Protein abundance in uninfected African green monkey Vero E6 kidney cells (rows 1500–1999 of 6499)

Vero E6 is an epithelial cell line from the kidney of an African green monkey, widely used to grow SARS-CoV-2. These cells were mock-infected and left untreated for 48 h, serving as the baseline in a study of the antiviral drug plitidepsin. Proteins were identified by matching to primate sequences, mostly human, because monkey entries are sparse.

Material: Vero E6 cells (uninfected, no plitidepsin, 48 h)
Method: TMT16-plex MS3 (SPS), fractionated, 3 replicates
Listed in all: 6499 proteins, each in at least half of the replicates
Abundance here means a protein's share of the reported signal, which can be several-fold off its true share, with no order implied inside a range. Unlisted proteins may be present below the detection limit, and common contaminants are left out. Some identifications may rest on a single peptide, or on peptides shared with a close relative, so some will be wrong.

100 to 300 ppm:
AP2-associated protein kinase 1 (AAK1); Alanyl-tRNA editing protein Aarsd1 (AARSD1); 4-aminobutyrate aminotransferase, mitochondrial (ABAT); Multidrug resistance-associated protein 1 (ABCC1) from Macaca fascicularis; 3-ketoacyl-CoA thiolase, peroxisomal (ACAA1); Arf-GAP with coiled-coil, ANK repeat and PH domain-containing protein 2 (ACAP2); Golgi resident protein GCP60 (ACBD3); Acyl-coenzyme A thioesterase 9, mitochondrial (ACOT9); Acyl-coenzyme A synthetase ACSM3, mitochondrial (ACSM3); Acylphosphatase-1 (ACYP1); Adhesion G protein-coupled receptor L2 (ADGRL2); Protein argonaute-2 (AGO2); Protein ELYS (AHCTF1); Axin interactor, dorsalization-associated protein (AIDA); Aminoacyl tRNA synthase complex-interacting multifunctional protein 2 (AIMP2); AH receptor-interacting protein (AIP) from Chlorocebus sabaeus; A-kinase anchor protein 8-like (AKAP8L); RAC-alpha serine/threonine-protein kinase (AKT1); Aldehyde dehydrogenase family 3 member A2 (ALDH3A2).
Alsin (ALS2); Anaphase-promoting complex subunit 1 (ANAPC1); Ankyrin-3 (ANK3); Ankyrin repeat and LEM domain-containing protein 2 (ANKLE2); Ankyrin repeat domain-containing protein 17 (ANKRD17); AP-1 complex subunit beta-1 (AP1B1); AP-3 complex subunit beta-2 (AP3B2); Brefeldin A-inhibited guanine nucleotide-exchange protein 1 (ARFGEF1); Brefeldin A-inhibited guanine nucleotide-exchange protein 2 (ARFGEF2); Rho guanine nucleotide exchange factor 2 (ARHGEF2); ADP-ribosylation factor-like protein 2 (ARL2); ADP-ribosylation factor-like protein 3 (ARL3); Armadillo repeat-containing protein 8 (ARMC8); Actin-related protein 2/3 complex subunit 1B (ARPC1B); Activating signal cointegrator 1 complex subunit 3 (ASCC3); Set1/Ash2 histone methyltransferase complex subunit ASH2 (ASH2L); Argininosuccinate lyase (ASL); Outer mitochondrial transmembrane helix translocase (ATAD1); ATPase family AAA domain-containing protein 3A (ATAD3A).
Phospholipid-transporting ATPase IH (ATP11A); Sodium/potassium-transporting ATPase subunit beta-1 (ATP1B1) from Macaca fascicularis; Sodium/potassium-transporting ATPase subunit beta-3 (ATP1B3); Plasma membrane calcium-transporting ATPase 1 (ATP2B1); ATP synthase F(0) complex subunit e, mitochondrial (ATP5ME) from Pongo abelii; ATP synthase peripheral stalk subunit OSCP, mitochondrial (ATP5PO); V-type proton ATPase 116 kDa subunit a 1 (ATP6V0A1); V-type proton ATPase subunit D (ATP6V1D); V-type proton ATPase subunit E 1 (ATP6V1E1); V-type proton ATPase subunit H (ATP6V1H); Beta-1,4 N-acetylgalactosaminyltransferase 2 (B4GALNT2); BRISC and BRCA1-A complex member 2 (BABAM2) from Chlorocebus sabaeus; Branched-chain-amino-acid aminotransferase, mitochondrial (BCAT2); Biorientation of chromosomes in cell division protein 1-like 1 (BOD1L1); Serine hydrolase BPHL (BPHL); Lys-63-specific deubiquitinase BRCC36 (BRCC3) from Callithrix jacchus; BRO1 domain-containing protein BROX (BROX); Calpain-7 (CAPN7); Coiled-coil and C2 domain-containing protein 1B (CC2D1B).
Coiled-coil domain-containing protein 25 (CCDC25); PAT complex subunit CCDC47 (CCDC47); Coiled-coil domain-containing protein 6 (CCDC6); Coiled-coil domain-containing protein 93 (CCDC93); CD109 antigen (CD109); Cell division cycle protein 16 homolog (CDC16); Cell division cycle protein 23 homolog (CDC23); Cell division cycle protein 27 homolog (CDC27); Cyclin-dependent kinase 2 (CDK2); Protein CDV3 homolog (CDV3); CCAAT/enhancer-binding protein zeta (CEBPZ); Centrosomal protein of 131 kDa (CEP131); Centrin-2 (CETN2); Chromodomain-helicase-DNA-binding protein 1 (CHD1); Chromodomain-helicase-DNA-binding protein 2 (CHD2); Charged multivesicular body protein 2a (CHMP2A); Charged multivesicular body protein 4b (CHMP4B); Calcineurin B homologous protein 1 (CHP1); Protein CIP2A (CIP2A).
CLIP-associating protein 2 (CLASP2); Putative lipid scramblase CLPTM1 (CLPTM1); Clathrin light chain A (CLTA); Clathrin light chain B (CLTB); Citramalyl-CoA lyase, mitochondrial (CLYBL); N-acylneuraminate cytidylyltransferase (CMAS); Calponin-2 (CNN2); CCR4-NOT transcription complex subunit 9 (CNOT9) from Macaca fascicularis; Protein canopy homolog 4 (CNPY4); Conserved oligomeric Golgi complex subunit 1 (COG1); Conserved oligomeric Golgi complex subunit 4 (COG4) from Pongo abelii; Coatomer subunit gamma-2 (COPG2); COP9 signalosome complex subunit 3 (COPS3); COP9 signalosome complex subunit 5 (COPS5); Cytochrome c oxidase subunit 5A, mitochondrial (COX5A) from Cebuella pygmaea; Cysteine-rich protein 2 (CRIP2); Crk-like protein (CRKL); Crooked neck-like protein 1 (CRNKL1); Cartilage-associated protein (CRTAP).
Casein kinase II subunit alpha' (CSNK2A2); Cleavage stimulation factor subunit 2 (CSTF2); RNA polymerase-associated protein CTR9 homolog (CTR9); Cullin-4B (CUL4B); Coxsackievirus and adenovirus receptor homolog (CXADR); NADH-cytochrome b5 reductase 1 (CYB5R1); NADH-cytochrome b5 reductase 3 (CYB5R3) from Macaca fascicularis; CYFIP-related Rac1 interactor B (CYRIB); CXXC motif containing zinc binding protein (CZIB); Disabled homolog 2 (DAB2); Aspartate--tRNA ligase, mitochondrial (DARS2); DDB1- and CUL4-associated factor 1 (DCAF1); DDB1- and CUL4-associated factor 13 (DCAF13) from Pongo abelii; m7GpppX diphosphatase (DCPS); D-dopachrome decarboxylase-like protein (DDTL/DDT); Probable ATP-dependent RNA helicase DDX20 (DDX20); Probable ATP-dependent RNA helicase DDX27 (DDX27); ATP-dependent RNA helicase DDX39A (DDX39A); Density-regulated protein (DENR).
Dihydrofolate reductase (DHFR); ATP-dependent RNA helicase DHX29 (DHX29); ATP-dependent DNA/RNA helicase DHX36 (DHX36); Protein diaphanous homolog 2 (DIAPH2); H/ACA ribonucleoprotein complex subunit DKC1 (DKC1); DNA methyltransferase 1-associated protein 1 (DMAP1); DmX-like protein 2 (DMXL2); DnaJ homolog subfamily C member 2 (DNAJC2) from Macaca fascicularis; Deoxynucleotidyltransferase terminal-interacting protein 2 (DNTTIP2); Dedicator of cytokinesis protein 10 (DOCK10); Dedicator of cytokinesis protein 5 (DOCK5); Dipeptidyl peptidase 9 (DPP9); Dual specificity protein phosphatase 3 (DUSP3); Probable rRNA-processing protein EBP2 (EBNA1BP2); Endothelin-converting enzyme 1 (ECE1); Delta(3,5)-Delta(2,4)-dienoyl-CoA isomerase, mitochondrial (ECH1); Polycomb protein EED (EED); EGF-containing fibulin-like extracellular matrix protein 1 (EFEMP1); Protein EFR3 homolog A (EFR3A).
Eukaryotic translation initiation factor 3 subunit G (EIF3G); Eukaryotic translation initiation factor 6 (EIF6); Engulfment and cell motility protein 2 (ELMO2); Elongin-A (ELOA); Elongator complex protein 1 (ELP1); ER membrane protein complex subunit 8 (EMC8); Echinoderm microtubule-associated protein-like 3 (EML3); E1A-binding protein p400 (EP400); Ephrin type-B receptor 2 (EPHB2); Epidermal growth factor receptor substrate 15-like 1 (EPS15L1); ERO1-like protein alpha (ERO1A); Electron transfer flavoprotein-ubiquinone oxidoreductase, mitochondrial (ETFDH) from Pongo abelii; Exocyst complex component 7 (EXOC7); Exosome complex component 10 (EXOSC10); Fatty acid-binding protein 5 (FABP5); Acyl-CoA (8-3)-desaturase (FADS1); Protein FAM107B (FAM107B); Protein FAM114A2 (FAM114A2); Protein FAM3C (FAM3C).
Protein FAM91A1 (FAM91A1); FERM, ARHGEF and pleckstrin domain-containing protein 1 (FARP1) from Pongo abelii; Peptidyl-prolyl cis-trans isomerase FKBP2 (FKBP2); Fibronectin type III domain-containing protein 3B (FNDC3B); pre-rRNA 2'-O-ribose RNA methyltransferase FTSJ3 (FTSJ3) from Pongo abelii; RNA-binding protein FXR2 (FXR2); Ras GTPase-activating protein-binding protein 2 (G3BP2); Polypeptide N-acetylgalactosaminyltransferase 2 (GALNT2); Transcriptional repressor p66-beta (GATAD2B); Glutamyl-tRNA(Gln) amidotransferase subunit B, mitochondrial (GATB); Lactoylglutathione lyase (GLO1) from Macaca fascicularis; Glutaredoxin-related protein 5, mitochondrial (GLRX5); GDP-mannose 4,6 dehydratase (GMDS); Guanine nucleotide-binding protein subunit alpha-13 (GNA13); Guanine nucleotide-binding protein G(i) subunit alpha-2 (GNAI2); Bifunctional UDP-N-acetylglucosamine 2-epimerase/N-acetylmannosamine kinase (GNE); N-acetylglucosamine-6-sulfatase (GNS); Golgin subfamily A member 2 (GOLGA2); Golgin subfamily A member 5 (GOLGA5).
Eukaryotic peptide chain release factor GTP-binding subunit ERF3A (GSPT1); Glutathione S-transferase P (GSTP1) from Macaca mulatta; GTP-binding protein 1 (GTPBP1); Histone H1.2 (H1-2); Histone H1.4 (H1-4); Hydroxyacyl-coenzyme A dehydrogenase, mitochondrial (HADH); Histone deacetylase 1 (HDAC1); Histone deacetylase 2 (HDAC2); E3 ubiquitin-protein ligase HERC2 (HERC2); Huntingtin-interacting protein 1-related protein (HIP1R); Porphobilinogen deaminase (HMBS); Heterogeneous nuclear ribonucleoprotein A/B (HNRNPAB); Hippocalcin-like protein 1 (HPCAL1); HCLS1-binding protein 3 (HS1BP3); 3-hydroxyacyl-CoA dehydrogenase type-2 (HSD17B10); 17S U2 SnRNP complex component HTATSF1 (HTATSF1); Intraflagellar transport protein 122 homolog (IFT122); Intraflagellar transport protein 140 homolog (IFT140); Intraflagellar transport protein 172 homolog (IFT172).
Inositol monophosphatase 1 (IMPA1) from Pongo abelii; Integrator complex subunit 13 (INTS13); IST1 homolog (IST1); Intersectin-2 (ITSN2); Histone acetyltransferase KAT7 (KAT7); E3 ubiquitin-protein ligase KCMF1 (KCMF1); Kinesin-like protein KIF15 (KIF15); Kinesin-like protein KIF2A (KIF2A); Kinesin-like protein KIF3A (KIF3A); Kinesin-associated protein 3 (KIFAP3); Kin of IRRE-like protein 1 (KIRREL1); Protein lin-7 homolog C (LIN7C); Leucyl-cystinyl aminopeptidase (LNPEP); Lipoma-preferred partner (LPP); Leucine-rich repeat flightless-interacting protein 2 (LRRFIP2); Protein LSM12 (LSM12); Lanosterol synthase (LSS); Latent-transforming growth factor beta-binding protein 3 (LTBP3); Protein mago nashi homolog (MAGOH).
Lysosomal alpha-mannosidase (MAN2B1) from Macaca fascicularis; Microtubule-associated protein 2 (MAP2); MAP kinase-activated protein kinase 2 (MAPKAPK2); Methylcrotonoyl-CoA carboxylase beta chain, mitochondrial (MCCC2); Germinal-center associated nuclear protein (MCM3AP); Calcium uniporter protein, mitochondrial (MCU); Calcium uniporter regulatory subunit MCUb, mitochondrial (MCUB); Magnesium-dependent phosphatase 1 (MDP1); Methyl-CpG-binding protein 2 (MECP2); Enoyl-[acyl-carrier-protein] reductase, mitochondrial (MECR); LRP chaperone MESD (MESD); Calcium uptake protein 1, mitochondrial (MICU1) from Macaca fascicularis; Methylmalonyl-CoA mutase, mitochondrial (MMUT) from Macaca fascicularis; ATPase MORC2 (MORC2); Methylthioribose-1-phosphate isomerase (MRI1); Large ribosomal subunit protein bL12m (MRPL12); Large ribosomal subunit protein uL13m (MRPL13); Large ribosomal subunit protein uL16m (MRPL16); Large ribosomal subunit protein uL24m (MRPL24).
Large ribosomal subunit protein mL38 (MRPL38); Large ribosomal subunit protein mL39 (MRPL39); Large ribosomal subunit protein uL29m (MRPL47); Large ribosomal subunit protein mL48 (MRPL48); Large ribosomal subunit protein mL66 (MRPS18A); Small ribosomal subunit protein mS25 (MRPS25); Small ribosomal subunit protein mS26 (MRPS26); Small ribosomal subunit protein mS35 (MRPS35); Small ribosomal subunit protein uS9m (MRPS9); Bifunctional methylenetetrahydrofolate dehydrogenase/cyclohydrolase, mitochondrial (MTHFD2); Methylenetetrahydrofolate reductase (NADPH) (MTHFR); Translation initiation factor IF-2, mitochondrial (MTIF2); Phosphatidylinositol-3,5-bisphosphate 3-phosphatase MTMR6 (MTMR6); Metaxin-1 (MTX1); c-Myc-binding protein (MYCBP); Myelin expression factor 2 (MYEF2); N-alpha-acetyltransferase 25, NatB auxiliary subunit (NAA25); N-alpha-acetyltransferase 35, NatC auxiliary subunit (NAA35); N-acetyl-D-glucosamine kinase (NAGK).
Nicotinamide phosphoribosyltransferase (NAMPT); ATP-dependent (S)-NAD(P)H-hydrate dehydratase (NAXD) from Pongo abelii; NADH dehydrogenase [ubiquinone] 1 alpha subcomplex subunit 9, mitochondrial (NDUFA9) from Gorilla gorilla; NADH dehydrogenase [ubiquinone] flavoprotein 2, mitochondrial (NDUFV2) from Gorilla gorilla; Ubiquitin-like protein NEDD8 (NEDD8); Negative elongation factor A (NELFA); Negative elongation factor B (NELFB); Neudesin (NENF); Nuclear factor NF-kappa-B p100 subunit (NFKB2); Cysteine desulfurase (NFS1); Protein Niban 1 (NIBAN1); Protein Niban 2 (NIBAN2); Nipped-B-like protein (NIPBL); Nucleoside diphosphate kinase A (NME1); Ribosome biogenesis protein NOP53 (NOP53); Histone-lysine N-methyltransferase NSD2 (NSD2); 28S rRNA (cytosine-C(5))-methyltransferase (NSUN5); Cytosolic purine 5'-nucleotidase (NT5C2); Cytosolic 5'-nucleotidase 3A (NT5C3A).
7-methylguanosine phosphate-specific 5'-nucleotidase (NT5C3B); 5'-nucleotidase domain-containing protein 2 (NT5DC2); 5'-nucleotidase domain-containing protein 3 (NT5DC3); ADP-ribose pyrophosphatase, mitochondrial (NUDT9); Protein numb homolog (NUMB); Nucleoporin Nup43 (NUP43); Nuclear pore complex protein Nup50 (NUP50); Nuclear transport factor 2 (NUTF2); 2'-5'-oligoadenylate synthase 3 (OAS3); Protein O-GlcNAcase (OGA); UDP-N-acetylglucosamine--peptide N-acetylglucosaminyltransferase 110 kDa subunit (OGT); OTU domain-containing protein 4 (OTUD4); Serine/threonine-protein kinase OSR1 (OXSR1); Prolyl 3-hydroxylase 1 (P3H1); Prolyl 4-hydroxylase subunit alpha-2 (P4HA2); Bifunctional 3'-phosphoadenosine 5'-phosphosulfate synthase 2 (PAPSS2); Protein PBDC1 (PBDC1); Poly(rC)-binding protein 2 (PCBP2); Pericentriolar material 1 protein (PCM1).
PEST proteolytic signal-containing nuclear protein (PCNP); Choline-phosphate cytidylyltransferase A (PCYT1A); Programmed cell death protein 4 (PDCD4) from Pongo abelii; 2',5'-phosphodiesterase 12 (PDE12); Protein disulfide-isomerase A5 (PDIA5); PDZ and LIM domain protein 1 (PDLIM1); Pyruvate dehydrogenase phosphatase regulatory subunit, mitochondrial (PDPR); Peroxisomal biogenesis factor 19 (PEX19); 6-phosphogluconolactonase (PGLS); Phosphoacetylglucosamine mutase (PGM3); GPI-anchor transamidase component PIGT (PIGT); Peroxisomal sarcosine oxidase (PIPOX); Pirin (PIR); Serine/threonine-protein kinase N2 (PKN2); Plakophilin-3 (PKP3); 1-phosphatidylinositol 4,5-bisphosphate phosphodiesterase gamma-1 (PLCG1); Pleckstrin homology domain-containing family A member 7 (PLEKHA7); Plexin domain-containing protein 2 (PLXDC2); Patatin-like phospholipase domain-containing protein 6 (PNPLA6).
Polymerase delta-interacting protein 2 (POLDIP2); DNA-directed RNA polymerase I subunit RPA49 (POLR1E); DNA-directed RNA polymerase II subunit RPB4 (POLR2D); Amidophosphoribosyltransferase (PPAT); Phosphopantothenate--cysteine ligase (PPCS); Peptidyl-prolyl cis-trans isomerase-like 3 (PPIL3); Protein phosphatase 1A (PPM1A); Protein phosphatase 1 regulatory subunit 12C (PPP1R12C); Protein phosphatase inhibitor 2 family member B (PPP1R2B/PPP1R2); Nuclear inhibitor of protein phosphatase 1 (PPP1R8); Serine/threonine-protein phosphatase 4 regulatory subunit 3A (PPP4R3A); Serine/threonine-protein phosphatase 6 catalytic subunit (PPP6C); Peroxiredoxin-4 (PRDX4); 5'-AMP-activated protein kinase catalytic subunit alpha-2 (PRKAA2); cAMP-dependent protein kinase type II-alpha regulatory subunit (PRKAR2A); cAMP-dependent protein kinase type II-beta regulatory subunit (PRKAR2B); Interferon-inducible double-stranded RNA-dependent protein kinase activator A (PRKRA); Protein arginine N-methyltransferase 5 (PRMT5); Proteasome subunit beta type-4 (PSMB4).
Phosphoserine phosphatase (PSPH); Polypyrimidine tract-binding protein 3 (PTBP3); Pentatricopeptide repeat-containing protein 2, mitochondrial (PTCD2); Inactive tyrosine-protein kinase 7 (PTK7); Tyrosine-protein phosphatase non-receptor type 6 (PTPN6); Queuosine 5'-phosphate N-glycosylase/hydrolase (QNG1); Ras-related protein Rab-13 (RAB13); Ras-related protein Rab-5B (RAB5B); Rab GTPase-binding effector protein 1 (RABEP1); Rab5 GDP/GTP exchange factor (RABGEF1); Geranylgeranyl transferase type-2 subunit alpha (RABGGTA); Ras-related C3 botulinum toxin substrate 1 (RAC1); mRNA export factor RAE1 (RAE1); Ras-related protein Rap-1b (RAP1B); Probable arginine--tRNA ligase, mitochondrial (RARS2); Ras association domain-containing protein 8 (RASSF8); Histone-binding protein RBBP7 (RBBP7); RNA-binding protein 10 (RBM10); RNA-binding protein 33 (RBM33).
RNA-binding protein 47 (RBM47); Retinol dehydrogenase 11 (RDH11); Protein RER1 (RER1); Replication factor C subunit 4 (RFC4); Rapamycin-insensitive companion of mTOR (RICTOR); Telomere-associated protein RIF1 (RIF1); RNA-binding protein with serine-rich domain 1 (RNPS1); RNA polymerase II-associated protein 3 (RPAP3); Large ribosomal subunit protein eL14 (RPL14); Ribosomal protein eL22-like (RPL22L1); Large ribosomal subunit protein eL34 (RPL34); Large ribosomal subunit protein eL43 (RPL37A); Large ribosomal subunit protein eL38 (RPL38); Ribosomal RNA processing protein 1 homolog A (RRP1); Ribosomal RNA processing protein 1 homolog B (RRP1B); Ras suppressor protein 1 (RSU1); Protein S100-A13 (S100A13); Protein S100-A16 (S100A16); Secretory carrier-associated membrane protein 1 (SCAMP1).
SCY1-like protein 2 (SCYL2); Succinate dehydrogenase cytochrome b560 subunit, mitochondrial (SDHC); Protein SEC13 homolog (SEC13); Vesicle-trafficking protein SEC22b (SEC22B); Protein transport protein Sec23B (SEC23B); Protein transport protein Sec24D (SEC24D); Leukocyte elastase inhibitor (SERPINB1); Splicing factor, suppressor of white-apricot homolog (SFSWAP); Sphingosine-1-phosphate lyase 1 (SGPL1); Endophilin-B1 (SH3GLB1); SH3 and PX domain-containing protein 2B (SH3PXD2B); SHC-transforming protein 1 (SHC1) from Pongo abelii; Signal-induced proliferation-associated 1-like protein 3 (SIPA1L3); Solute carrier family 12 member 7 (SLC12A7); Electrogenic aspartate/glutamate antiporter SLC25A12, mitochondrial (SLC25A12); Electrogenic aspartate/glutamate antiporter SLC25A13, mitochondrial (SLC25A13); Kanadaptin (SLC4A1AP); Sarcolemmal membrane-associated protein (SLMAP); SWI/SNF-related matrix-associated actin-dependent regulator of chromatin subfamily D member 2 (SMARCD2).
Structural maintenance of chromosomes protein 5 (SMC5); Synaptosomal-associated protein 23 (SNAP23); U5 small nuclear ribonucleoprotein 40 kDa protein (SNRNP40); U2 small nuclear ribonucleoprotein A' (SNRPA1); Beta-1-syntrophin (SNTB1); Beta-2-syntrophin (SNTB2); Sorting nexin-27 (SNX27); Sorting nexin-3 (SNX3); Sorting nexin-8 (SNX8); Son of sevenless homolog 1 (SOS1); Spartin (SPART); Spermatogenesis-associated protein 20 (SPATA20); Cytospin-B (SPECC1); Sepiapterin reductase (SPR); Serum response factor-binding protein 1 (SRFBP1); Signal recognition particle 14 kDa protein (SRP14); Serine/arginine-rich splicing factor 11 (SRSF11); Cohesin subunit SA-2 (STAG2); Serine/threonine-protein kinase 24 (STK24).
Serine/threonine-protein kinase 3 (STK3); Stomatin-like protein 2, mitochondrial (STOML2); Spermatid perinuclear RNA-binding protein (STRBP); Striatin (STRN); Synapse-associated protein 1 (SYAP1); Synaptojanin-2-binding protein (SYNJ2BP); Synaptopodin (SYNPO); Transcription initiation factor TFIID subunit 7 (TAF7); TBC1 domain family member 1 (TBC1D1); Tubulin-folding cofactor B (TBCB); Transducin beta-like protein 2 (TBL2); Transcription factor A, mitochondrial (TFAM); THO complex subunit 3 (THOC3); Mitochondrial import inner membrane translocase subunit TIM50 (TIMM50) from Pongo abelii; Triokinase/FMN cyclase (TKFC); Transmembrane 9 superfamily member 2 (TM9SF2) from Pongo abelii; Transmembrane 9 superfamily member 3 (TM9SF3); Transmembrane 9 superfamily member 4 (TM9SF4); Transmembrane emp24 domain-containing protein 9 (TMED9).
Transmembrane protein 209 (TMEM209); TOM1-like protein 1 (TOM1L1); DNA topoisomerase 2-alpha (TOP2A); Tropomyosin alpha-4 chain (TPM4); Trafficking protein particle complex subunit 11 (TRAPPC11); Thiosulfate sulfurtransferase (TST); Tetratricopeptide repeat protein 27 (TTC27) from Pongo abelii; Twinfilin-2 (TWF2); Splicing factor U2AF 35 kDa subunit (U2AF1); NEDD8-activating enzyme E1 catalytic subunit (UBA3); Ubiquitin conjugation factor E4 B (UBE4B); Ubiquitin-like domain-containing CTD phosphatase 1 (UBLCP1); E3 UFM1-protein ligase 1 (UFL1) from Macaca fascicularis; RING finger protein unkempt homolog (UNK); Regulator of nonsense transcripts 2 (UPF2); Ubiquitin carboxyl-terminal hydrolase 24 (USP24); U3 small nucleolar RNA-associated protein 15 homolog (UTP15); U3 small nucleolar RNA-associated protein 6 homolog (UTP6); Protein VAC14 homolog (VAC14).
Vasodilator-stimulated phosphoprotein (VASP); Vacuolar protein sorting-associated protein 11 homolog (VPS11); Vacuolar protein sorting-associated protein 26A (VPS26A); Vam6/Vps39-like protein (VPS39); Vacuolar protein sorting-associated protein 4A (VPS4A); Vacuolar protein sorting-associated protein 4B (VPS4B); WW domain-binding protein 2 (WBP2); WD repeat and FYVE domain-containing protein 1 (WDFY1); WD repeat-containing protein 11 (WDR11); Ribosome biogenesis protein WDR12 (WDR12); WD repeat-containing protein 35 (WDR35); WD repeat-containing protein 44 (WDR44); WD repeat-containing protein 46 (WDR46); WD repeat-containing protein 5 (WDR5); Wolframin (WFS1); WAS/WASL-interacting protein family member 2 (WIPF2); Protein Wiz (WIZ); 5'-3' exoribonuclease 1 (XRN1); Zinc finger C2HC domain-containing protein 1A (ZC2HC1A).
Zinc finger CCCH domain-containing protein 13 (ZC3H13); Zinc finger matrin-type protein 2 (ZMAT2); CAAX prenyl protease 1 homolog (ZMPSTE24); BUB3-interacting and GLEBS motif-containing protein ZNF207 (ZNF207); Zinc finger protein 512 (ZNF512) from Macaca fascicularis; E3 ubiquitin-protein ligase ZNF598 (ZNF598); Zyxin (ZYX).

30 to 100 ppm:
Arf-GAP domain and FG repeat-containing protein 1 (AGFG1); Serine/threonine-protein phosphatase 6 regulatory ankyrin repeat subunit A (ANKRD28); BAG family molecular chaperone regulator 2 (BAG2); Vacuolar fusion protein CCZ1 homolog (CCZ1/CCZ1B); Cyclin-dependent kinase 13 (CDK13); Chromatin assembly factor 1 subunit B (CHAF1B); Conserved oligomeric Golgi complex subunit 3 (COG3); Conserved oligomeric Golgi complex subunit 5 (COG5); C-terminal-binding protein 1 (CTBP1); Endoribonuclease Dicer (DICER1); Exocyst complex component 1 (EXOC1); Exocyst complex component 3 (EXOC3); Hepatoma-derived growth factor-related protein 3 (HDGFL3); Immunity-related GTPase family Q protein (IRGQ); Lethal(2) giant larvae protein homolog 1 (LLGL1); Dual specificity mitogen-activated protein kinase kinase 3 (MAP2K3); Protein MIX23 (MIX23); NAD kinase 2, mitochondrial (NADK2); Sterol-4-alpha-carboxylate 3-dehydrogenase, decarboxylating (NSDHL); Nuclear pore complex protein Nup160 (NUP160); Nuclear pore complex protein Nup88 (NUP88); Polyadenylate-binding protein-interacting protein 1 (PAIP1); PDZ and LIM domain protein 5 (PDLIM5); Polyhomeotic-like protein 2 (PHC2); DNA polymerase delta subunit 2 (POLD2).
Sulfhydryl oxidase 2 (QSOX2); RNA-binding protein 12B (RBM12B); GTP-binding protein Rheb (RHEB); Remodeling and spacing factor 1 (RSF1); Myotubularin-related protein 5 (SBF1); Translocation protein SEC62 (SEC62); Nonsense-mediated mRNA decay factor SMG8 (SMG8); Alpha-synuclein (SNCA) from Erythrocebus patas; Superoxide dismutase [Mn], mitochondrial (SOD2) from Macaca fascicularis; SURP and G-patch domain-containing protein 1 (SUGP1); E3 ubiquitin/ISG15 ligase TRIM25 (TRIM25); UBX domain-containing protein 1 (UBXN1).